== Kinetochore associated 1 (KNTC1) in Bos taurus ==

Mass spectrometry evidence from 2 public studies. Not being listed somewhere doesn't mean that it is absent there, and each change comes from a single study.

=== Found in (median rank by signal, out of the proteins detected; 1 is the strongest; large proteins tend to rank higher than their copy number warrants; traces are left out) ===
• MDBK cells [no. 2100 of 3100 (1 study)]
• MDBK cells (Bos taurus with Caprine alphaherpesvirus 1) [no. 2100 of 3100 (1 study)]
• myoblasts [no. 2800 of 4800 (1 study)]

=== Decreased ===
• conventional differentiation medium vs undifferentiated myoblasts in myoblast medium [primary bovine myoblast lines derived from skeletal muscle and expanded in culture]: 2× (n=2)